## Metabolites identified in pooled tissues of the Chinese tulip tree, Liriodendron chinense

Liriodendron chinense, the Chinese tulip tree, is a magnoliid tree of the family Magnoliaceae. Extracts from several of its tissues were combined and analysed by liquid chromatography with tandem mass spectrometry to build a reference set of fragment spectra. Compounds were named by matching those spectra to libraries, so the list reflects what could be identified rather than everything present.

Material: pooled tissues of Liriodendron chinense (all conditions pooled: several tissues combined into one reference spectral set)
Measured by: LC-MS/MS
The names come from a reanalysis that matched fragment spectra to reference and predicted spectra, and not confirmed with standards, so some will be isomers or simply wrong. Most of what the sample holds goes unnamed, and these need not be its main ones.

3,4,5-Trimethoxyphenol
5'-Methylthioadenosine
Choline
Coclaurine
Fragransin B2
Guanosine
Loliolide
Pantothenic acid
Reticuline
Riboflavin
Syringaldehyde
Tryptophan

Coclaurine and reticuline are intermediates of benzylisoquinoline alkaloid biosynthesis, the route that leads to the aporphine alkaloids typical of magnoliids. Syringaldehyde and 3,4,5-trimethoxyphenol are syringyl-type phenolics related to lignin building blocks. Because the tissues were pooled, no compound can be assigned to a particular organ.